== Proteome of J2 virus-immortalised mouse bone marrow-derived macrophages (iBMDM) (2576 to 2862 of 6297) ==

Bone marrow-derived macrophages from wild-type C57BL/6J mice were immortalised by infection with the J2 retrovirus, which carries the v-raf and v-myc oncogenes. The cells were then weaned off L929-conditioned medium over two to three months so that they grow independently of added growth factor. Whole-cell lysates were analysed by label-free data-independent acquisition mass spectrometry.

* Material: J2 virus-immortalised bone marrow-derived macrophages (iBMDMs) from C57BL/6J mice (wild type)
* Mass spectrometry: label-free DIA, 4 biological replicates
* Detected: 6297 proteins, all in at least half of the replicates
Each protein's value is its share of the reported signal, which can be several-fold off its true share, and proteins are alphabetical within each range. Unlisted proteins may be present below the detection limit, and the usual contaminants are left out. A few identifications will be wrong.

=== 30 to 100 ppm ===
Aarsd1 [Q3THG9]; Abhd11 [Q8K4F5]; Acbd3 [Q8BMP6]; Afg2a [Q3UMC0]; Aifm2 [Q8BUE4]; Akt1s1 [Q9D1F4]; Alcam [Q61490]; Anapc1 [P53995]; Arfgef2 [A2A5R2]; Atp6ap2 [Q9CYN9]; Atxn3 [Q9CVD2]; Brd4 [Q9ESU6]; Clcn7 [O70496]; Cst3 [P21460]; Dcakd [Q8BHC4]; Dcxr [Q91X52]; Dhodh [O35435].
Dpm3 [Q9D1Q4]; Eed [Q921E6]; Elf1 [Q60775]; Emc10 [Q3TAS6]; Emc3 [Q99KI3]; Enoph1 [Q8BGB7]; Fmnl1 [Q9JL26]; Gga1 [Q8R0H9]; Hsdl2 [Q2TPA8]; Klc2 [O88448]; Maob [Q8BW75]; Mcoln3 [Q8R4F0]; Me1 [P06801]; Morf4l1 [P60762]; Mtif2 [Q91YJ5]; Myo9b [Q9QY06]; Nars2 [Q8BGV0].
Necap2 [Q9D1J1]; Nek9 [Q8K1R7]; Nmd3 [Q99L48]; Nol9 [Q3TZX8]; Pgm3 [Q9CYR6]; Phrf1 [A6H619]; Pola2 [P33611]; Prkar2a [P12367]; Prp4k [Q61136]; Uncharacterized protein FLJ45252 homolog (Q6PIU9); Ranbp10 [Q6VN19]; Rbm34 [Q8C5L7]; Rbpj [P31266]; Rpap3 [Q9D706]; Rpp30 [O88796]; Sel1l [Q9Z2G6]; Sh3kbp1 [Q8R550].
Spp1 [P10923]; Stk3 [Q9JI10]; Tbc1d5 [Q80XQ2]; Thoc5 [Q8BKT7]; Tigar [Q8BZA9]; Timm17a [Q9Z0V8]; Timmdc1 [Q8BUY5]; Tsg101 [Q61187]; Wdr33 [Q8K4P0]; Ylpm1 [Q9R0I7].

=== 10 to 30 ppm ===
Abcb1b/Abcb1a [P06795]; Abcg1 [Q64343]; Abcg2 [Q7TMS5]; Acot8 [P58137]; Acsf3 [Q3URE1]; Adam10 [O35598]; Ahctf1 [Q8CJF7]; Aldh1b1 [Q9CZS1]; Ankrd17 [Q99NH0]; Arf6 [P62331]; Arfgap1 [Q9EPJ9]; Arhgap15 [Q811M1]; Arhgap25 [Q8BYW1]; Arl2 [Q9D0J4]; Armc10 [Q9D0L7]; Armc6 [Q8BNU0]; Arrb1 [Q8BWG8]; Aspscr1 [Q8VBT9]; Atl3 [Q91YH5]; Atrx [Q61687]; Baz2a [Q91YE5]; Bin1 [O08539]; Bloc1s5 [Q8R015]; Bud31 [Q6PGH1]; Camk2d [Q6PHZ2]; Capns1 [O88456]; Card11 [Q8CIS0]; Ccdc12 [Q8R344]; Cd93 [O89103].
Cep55 [Q8BT07]; Cfap20 [Q8BTU1]; Chaf1a [Q9QWF0]; Champ1 [Q8K327]; Clec7a [Q6QLQ4]; Clip1 [Q922J3]; Cln3 [Q61124]; Clp1 [Q99LI9]; Cnot9 [Q9JKY0]; Commd5 [Q8R395]; Cpd [O89001]; Crk [Q64010]; Csf1r [P09581]; Ctps2 [P70303]; Custos [Q3UY34]; Daglb [Q91WC9]; Ddx31 [Q6NZQ2]; Decr2 [Q9WV68]; Dnaaf10 [Q8BGF3]; Dnaaf5 [B9EJR8]; Dock8 [Q8C147]; Drap1 [Q9D6N5]; Edc3 [Q8K2D3]; Eps15l1 [Q60902]; Esyt1 [Q3U7R1]; Etv6 [P97360]; Evi2b [Q8VD58]; F13a1 [Q8BH61]; Fbxo22 [Q78JE5].
Fcgr2 [P08101]; Fyb1 [O35601]; Gmppa [Q922H4]; Gmpr [Q9DCZ1]; Gnl3l [Q6PGG6]; Golga5 [Q9QYE6]; Golm1 [Q91XA2]; Gpaa1 [Q9WTK3]; Gpatch4 [Q3TFK5]; Gpd2 [Q64521]; Grk2 [Q99MK8]; Gsk3a [Q2NL51]; Gtf2a1 [Q99PM3]; Hells [Q60848]; Hexim1 [Q8R409]; Hint2 [Q9D0S9]; Hmox1 [P14901]; Hpf1 [Q8CFE2]; Hs1bp3 [Q3TC93]; Hsdl1 [Q8BTX9]; Htatsf1 [Q8BGC0]; Ifi30 [Q9ESY9]; Ifrd1 [P19182]; Ift22 [Q9DAI2]; Inppl1 [Q6P549]; Ints12 [Q9D168]; Isg20l2 [Q3U1G5]; Itga6 [Q61739]; Kri1 [Q8VDQ9].
Lancl1 [O89112]; Lig3 [P97386]; Lipa [Q9Z0M5]; Lsm12 [Q9D0R8]; Macrod1 [Q922B1]; Manba [Q8K2I4]; Map2k4 [P47809]; Mcmbp [Q8R3C0]; Med25 [Q8VCB2]; Mipep [A6H611]; Mlf2 [Q99KX1]; Mrfap1 [Q9CQL7]; Mrpl53 [Q9D1H8]; Mrps10 [Q80ZK0]; Mrps2 [Q924T2]; Mta1 [Q8K4B0]; Mtnd5 [P03921]; Mtpap [Q9D0D3]; Myo5b/Myo5a [P21271]; Naa35 [Q6PHQ8]; Ndc1 [Q8VCB1]; Ndufaf3 [Q9JKL4]; Ndufb7 [Q9CR61]; Nelfe [P19426]; Neu1 [O35657]; Ngdn [Q9DB96]; Nip7 [Q9CXK8]; Nipsnap2 [O55126]; Nipsnap3b [Q9CQE1].
Nme4 [Q9WV84]; Nosip [Q9D6T0]; Nsmce2 [Q91VT1]; Nudt9 [Q8BVU5]; Nup37 [Q9CWU9]; Oas3 [Q8VI93]; P2rx7 [Q9Z1M0]; Paxbp1 [P58501]; Pcid2 [Q8BFV2]; Pcyt1a [P49586]; Pcyt2 [Q922E4]; Pea15 [Q62048]; Pi4k2a [Q2TBE6]; Pik3r1 [P26450]; Plekhf1 [Q3TB82]; Plekhf2 [Q91WB4]; Plod1 [Q9R0E2]; Polr1f [Q78WZ7]; Ppil4 [Q9CXG3]; Ppp1r8 [Q8R3G1]; Ppp1r9b [Q6R891]; Ppp2r5a [Q6PD03]; Ppp4r1 [Q8K2V1]; Praf2 [Q9JIG8]; Prkaa1 [Q5EG47]; Psmg3 [Q9CZH3]; Ptk2b [Q9QVP9]; Ptpn23 [Q6PB44]; UPF0688 protein C1orf174 homolog (Q80WR5).
Rab3il1 [Q8VDV3]; Rab5a [Q9CQD1]; Rad23a [P54726]; Rala [P63321]; Rbbp5 [Q8BX09]; Rbbp6 [P97868]; Rbm5 [Q91YE7]; Rcor1 [Q8CFE3]; Rnaseh2a [Q9CWY8]; Rnf40 [Q3U319]; Romo1 [P60603]; Rpp40 [Q8R1F9]; Sar1a [P36536]; Sbno1 [Q689Z5]; Sdhc [Q9CZB0]; Sec16a [E9QAT4]; Sfxn2 [Q925N2]; Sgpp1 [Q9JI99]; Shc1 [P98083]; Shfl [Q8CAK3]; Smarcb1 [Q9Z0H3]; Smyd3 [Q9CWR2]; Snx15 [Q91WE1]; Snx4 [Q91YJ2]; Spag7 [Q7TNE3]; Spats2 [Q8K1N4]; Spryd7 [Q3TFQ1]; Sptlc1 [O35704]; Ssu72 [Q9CY97].
Stag2 [O35638]; Stk38 [Q91VJ4]; Strip1 [Q8C079]; Strn [O55106]; Stx8 [O88983]; Sumo3 [Q9Z172]; Tbl2 [Q9R099]; Thoc6 [Q5U4D9]; Timm23 [Q9WTQ8]; Tlr2 [Q9QUN7]; Tmem106a [Q8VC04]; Tmem160 [Q9D938]; Tns3 [Q5SSZ5]; Tox4 [Q8BU11]; Trappc12 [Q8K2L8]; Trappc2l [Q9JME7]; Trappc4 [Q9ES56]; Trim33 [Q99PP7]; Trmt10c [Q3UFY8]; Trmt5 [Q9D0C4]; Trpv2 [Q9WTR1]; Tssc4 [Q9JHE7]; Ttn [A2ASS6]; Ttyh2 [Q3TH73]; Uba5 [Q8VE47]; Ubxn4 [Q8VCH8]; Ugdh [O70475]; Uprt [B1AVZ0]; Usp10 [P52479].
Usp19 [Q3UJD6]; Utp25 [Q8BTT6]; Vamp4 [O70480]; Vamp7 [P70280]; Vipas39 [Q8BGQ1]; Vps26c [O35075]; Vps36 [Q91XD6]; Vps51 [Q3UVL4]; Vti1b [O88384]; Wapl [Q65Z40]; Wars2 [Q9CYK1]; Wdfy4 [E9Q2M9]; Wdhd1 [P59328]; Wnk1 [P83741]; Xpnpep3 [B7ZMP1]; Xrcc5 [P27641]; Xrcc6 [P23475]; Xylb [Q3TNA1]; Ythdc1 [E9Q5K9]; Zc3h4 [Q6ZPZ3]; Zfpl1 [Q9DB43]; Znf638 [Q61464]; Zyx [Q62523].